Proteome of human embryonic stem cell-derived hepatic progenitor cells (day 9, wild-type HNF4A) (rows 1–337 of 3373)

Human embryonic stem cells carrying wild-type HNF4A were taken through a stepwise hepatic differentiation protocol. Whole-cell extracts were collected at day 9, the hepatoblast or hepatic progenitor stage. By this stage the cells have passed through definitive endoderm and express early liver markers such as AFP.

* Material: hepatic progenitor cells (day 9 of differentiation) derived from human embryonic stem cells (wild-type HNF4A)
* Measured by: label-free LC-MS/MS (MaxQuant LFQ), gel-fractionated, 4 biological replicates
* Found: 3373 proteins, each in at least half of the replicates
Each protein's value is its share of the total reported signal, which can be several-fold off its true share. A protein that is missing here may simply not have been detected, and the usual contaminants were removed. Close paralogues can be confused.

1. ACTG1 — 3.9%
2. ANXA2/ANXA2P2 — 1.7%
3. GSTP1 — 1.7%
4. GAPDH — 1.5%
5. AHNAK — 1.4%
6. PRDX1 — 1.3%
7. FLNB — 1.2%
8. FLNA — 1.1%
9. FASN — 0.96%
10. HSP90AB1 — 0.94%
11. HSPD1 — 0.9%
12. SERPINH1 — 0.89%
13. TLN1 — 0.87%
14. HSPA5 — 0.85%
15. ENO1 — 0.83%
16. CFL1 — 0.79%
17. EEF1A1/EEF1A1P5 — 0.79%
18. TUBB4B — 0.74%
19. TUBA1C — 0.71%
20. ANXA5 — 0.68%
21. ATP5F1B — 0.63%
22. ATP5F1A — 0.63%
23. TPI1 — 0.63%
24. HYOU1 — 0.61%
25. DYNC1H1 — 0.59%
26. HSPA8 — 0.56%
27. HSP90B1 — 0.56%
28. RPS27A — 0.54%
29. SLC2A3 — 0.53%
30. PDIA3 — 0.52%
31. CLTC — 0.51%
32. SLC3A2 — 0.51%
33. LDHB — 0.51%
34. GSTA2 — 0.51%
35. PPIB — 0.51%
36. P4HB — 0.47%
37. CKB — 0.47%
38. PARK7 — 0.47%
39. PPIA — 0.46%
40. FTL — 0.46%
41. YWHAE — 0.45%
42. S100A13 — 0.44%
43. GLUD1 — 0.43%
44. YWHAZ — 0.43%
45. GANAB — 0.42%
46. PRDX2 — 0.41%
47. ANXA6 — 0.41%
48. PRDX6 — 0.4%
49. VCL — 0.4%
50. MDH2 — 0.4%
51. PFN1 — 0.38%
52. VCP — 0.38%
53. PKM — 0.35%
54. EEF2 — 0.35%
55. REEP6 — 0.34%
56. PDIA6 — 0.33%
57. IDH1 — 0.32%
58. RPS12 — 0.31%
59. ATP5PO — 0.3%
60. ARF1/ARF3 — 0.3%
61. MYOF — 0.29%
62. PRKDC — 0.29%
63. PEBP1 — 0.29%
64. ATP1A1 — 0.29%
65. LAMA1 — 0.29%
66. SAR1A — 0.28%
67. HSPE1 — 0.28%
68. TKT — 0.28%
69. ANXA3 — 0.26%
70. LAMB1 — 0.26%
71. RPS7 — 0.25%
72. SET — 0.25%
73. UBA1 — 0.25%
74. NME2 — 0.25%
75. TBCA — 0.25%
76. RAP1B/RAP1BL — 0.24%
77. RAB1B — 0.24%
78. PGAM1 — 0.24%
79. PRDX5 — 0.24%
80. HSP90AA1 — 0.24%
81. CAND1 — 0.24%
82. COPZ1 — 0.23%
83. TUBB — 0.23%
84. LCP1 — 0.23%
85. LRP2 — 0.23%
86. PRDX3 — 0.23%
87. ACTC1/ACTA2/ACTG2 — 0.22%
88. TPM4 — 0.21%
89. APOE — 0.21%
90. ALDH2 — 0.2%
91. GCN1 — 0.2%
92. PSMA2 — 0.2%
93. ABRACL — 0.2%
94. CALR — 0.2%
95. PDIA4 — 0.2%
96. PSMB2 — 0.19%
97. MTTP — 0.19%
98. RAB11B — 0.19%
99. ALDOA — 0.19%
100. RPSA — 0.19%
101. RPS18 — 0.18%
102. SLC25A6 — 0.18%
103. GOT2 — 0.18%
104. GDI2 — 0.17%
105. RAB7A — 0.17%
106. TXN — 0.17%
107. LAMC1 — 0.16%
108. TPM3 — 0.16%
109. AK4 — 0.16%
110. EZR — 0.16%
111. SEPTIN2 — 0.16%
112. HUWE1 — 0.16%
113. FKBP11 — 0.16%
114. CTSD — 0.16%
115. PGK1 — 0.15%
116. POTEE/POTEI/POTEF/… — 0.15%
117. KRT19 — 0.15%
118. TPR — 0.15%
119. ACTN4 — 0.15%
120. VAT1 — 0.15%
121. CYB5R3 — 0.15%
122. HSD17B10 — 0.15%
123. UBE2N — 0.14%
124. UGGT1 — 0.14%
125. CDC42 — 0.14%
126. PSMB3 — 0.14%
127. PTBP1 — 0.14%
128. RAN — 0.14%
129. EEF1G — 0.14%
130. SPTAN1 — 0.14%
131. PPP2R1A — 0.13%
132. HSD17B4 — 0.13%
133. NHERF1 — 0.13%
134. EIF5A/EIF5AL1/EIF5A2 — 0.13%
135. HDLBP — 0.13%
136. AHCY — 0.13%
137. NASP — 0.13%
138. EIF3A — 0.13%
139. EEF1D — 0.13%
140. TLN2 — 0.13%
141. ATP5PD — 0.13%
142. UBE2K — 0.12%
143. S100A11 — 0.12%
144. PRXL2A — 0.12%
145. XRCC5 — 0.12%
146. MAP4 — 0.12%
147. HSPA9 — 0.12%
148. KHSRP — 0.12%
149. NPM1 — 0.12%
150. YWHAQ — 0.12%
151. SERPINB9 — 0.12%
152. HNRNPA2B1 — 0.12%
153. HNRNPC — 0.12%
154. RPS13 — 0.12%
155. EPRS1 — 0.11%
156. S100A10 — 0.11%
157. HMGCS2 — 0.11%
158. IQGAP1 — 0.11%
159. RAB6A — 0.11%
160. XRCC6 — 0.11%
161. PSMB1 — 0.11%
162. PNP — 0.11%
163. YWHAB — 0.11%
164. HNRNPA1 — 0.11%
165. EIF4A1 — 0.11%
166. PYGB — 0.11%
167. RACK1 — 0.11%
168. P4HA1 — 0.11%
169. RAB1A — 0.11%
170. APRT — 0.11%
171. ARPC4 — 0.11%
172. ATP5PB — 0.11%
173. ARF4 — 0.11%
174. HNRNPK — 0.11%
175. RPS16 — 0.11%
176. FSCN1 — 0.1%
177. LRPPRC — 0.1%
178. ETFA — 0.1%
179. DIAPH1 — 0.1%
180. ECHS1 — 0.1%
181. DDB1 — 0.1%
182. TAGLN2 — 0.1%
183. GSTO1 — 0.1%
184. LDHA — 0.1%
185. H2AC14/H2AC12/H2AJ/… — 0.1%
186. KPNB1 — 0.1%
187. CMPK1 — 0.099%
188. CTNNA1 — 0.099%
189. PGD — 0.098%
190. S100A16 — 0.098%
191. SEC31A — 0.098%
192. YWHAG — 0.098%
193. PCBP1 — 0.098%
194. MSN — 0.097%
195. NPEPPS — 0.097%
196. RTN4 — 0.096%
197. H4C1 — 0.096%
198. COPA — 0.096%
199. ACAA1 — 0.095%
200. CALD1 — 0.095%
201. PSMB4 — 0.094%
202. RPN2 — 0.094%
203. AGL — 0.094%
204. PEPD — 0.093%
205. ERP29 — 0.093%
206. CALM2 — 0.093%
207. RPS9 — 0.093%
208. PSMB5 — 0.093%
209. TAGLN — 0.092%
210. PLIN2 — 0.092%
211. LRP1 — 0.092%
212. CTSC — 0.091%
213. ILF2 — 0.09%
214. PSMA7 — 0.089%
215. SOD1 — 0.089%
216. OAT — 0.089%
217. PSMB6 — 0.089%
218. RAB2A — 0.087%
219. RPL9 — 0.087%
220. CLIC1 — 0.087%
221. RPS3 — 0.086%
222. SEC22B — 0.086%
223. UGDH — 0.086%
224. PHB2 — 0.086%
225. RPS17 — 0.085%
226. ALDOC — 0.084%
227. SND1 — 0.084%
228. LRBA — 0.084%
229. ALDH6A1 — 0.084%
230. RPS10 — 0.083%
231. VDAC1 — 0.083%
232. GMFB — 0.083%
233. PSMA6 — 0.082%
234. S100A14 — 0.082%
235. NCL — 0.082%
236. UTRN — 0.08%
237. ETFB — 0.08%
238. FABP5 — 0.08%
239. DDX39B — 0.079%
240. DSTN — 0.079%
241. CANX — 0.079%
242. VPS29 — 0.079%
243. RPS15 — 0.079%
244. GLO1 — 0.078%
245. EEA1 — 0.077%
246. PHGDH — 0.077%
247. IGSF1 — 0.077%
248. DPP4 — 0.077%
249. PTGR1 — 0.077%
250. HINT1 — 0.076%
251. GFPT1 — 0.075%
252. UQCRFS1/UQCRFS1P1 — 0.075%
253. DPYSL3 — 0.075%
254. UCHL1 — 0.075%
255. ACO2 — 0.075%
256. RPS19 — 0.075%
257. BTF3 — 0.073%
258. RAB14 — 0.073%
259. RAB5C — 0.072%
260. SNRPD1 — 0.072%
261. CYB5B — 0.072%
262. HSPA1A — 0.071%
263. PRDX4 — 0.071%
264. CAP1 — 0.071%
265. IQGAP2 — 0.071%
266. PSMD11 — 0.071%
267. TMED10 — 0.071%
268. PTMA — 0.071%
269. PABPC1/PABPC3 — 0.07%
270. TSN — 0.07%
271. GPI — 0.07%
272. HMGB1/HMGB1P1 — 0.069%
273. SEPTIN11 — 0.069%
274. SPTBN1 — 0.069%
275. ALDH1A1 — 0.069%
276. FLNC — 0.068%
277. KRT8 — 0.068%
278. CAD — 0.068%
279. YWHAH — 0.068%
280. TPM1 — 0.067%
281. ANPEP — 0.067%
282. SOD2 — 0.067%
283. CA2 — 0.067%
284. RPS14 — 0.066%
285. UBE2L3 — 0.066%
286. ALDH18A1 — 0.066%
287. HNRNPU — 0.066%
288. CNN3 — 0.066%
289. RPS20 — 0.065%
290. IARS1 — 0.065%
291. UBR4 — 0.065%
292. ACLY — 0.064%
293. AK2 — 0.064%
294. FN1 — 0.064%
295. BSG — 0.064%
296. RPS3A — 0.064%
297. SLC25A5 — 0.063%
298. TALDO1 — 0.063%
299. SF3B1 — 0.063%
300. CTSB — 0.063%
301. TPD52L2 — 0.063%
302. PHB1 — 0.063%
303. PSMD13 — 0.063%
304. RAB10 — 0.062%
305. TRIM28 — 0.062%
306. ATP2B1 — 0.061%
307. GSN — 0.061%
308. PSMA5 — 0.061%
309. UBE2D3 — 0.061%
310. MDH1 — 0.06%
311. SNRPE — 0.06%
312. SLC25A3 — 0.06%
313. MT-CO2 — 0.06%
314. PSMD2 — 0.059%
315. RAB18 — 0.059%
316. IGF2R — 0.059%
317. TPT1 — 0.058%
318. SEPTIN9 — 0.058%
319. RPN1 — 0.058%
320. PGRMC1 — 0.058%
321. SEPTIN7 — 0.058%
322. RPL7 — 0.058%
323. FTH1 — 0.057%
324. EIF4G1 — 0.057%
325. RPL12 — 0.057%
326. COPG1 — 0.057%
327. CSE1L — 0.056%
328. PCYOX1 — 0.056%
329. ATP5F1C — 0.056%
330. RPS25 — 0.056%
331. RPS15A — 0.055%
332. RPL11 — 0.055%
333. PSMA1 — 0.055%
334. GGH — 0.055%
335. GSTK1 — 0.055%
336. SRP14 — 0.055%
337. PSMD7 — 0.054%

The most abundant proteins are cytoskeletal (actin, filamins A and B, AHNAK, talin), glycolytic enzymes (GAPDH, alpha-enolase, triosephosphate isomerase) and ER chaperones. This is typical of proliferating cultured cells. Glutathione S-transferases P and A2 and the glucose transporter SLC2A3 also rank high. The four replicates all come from a single clone.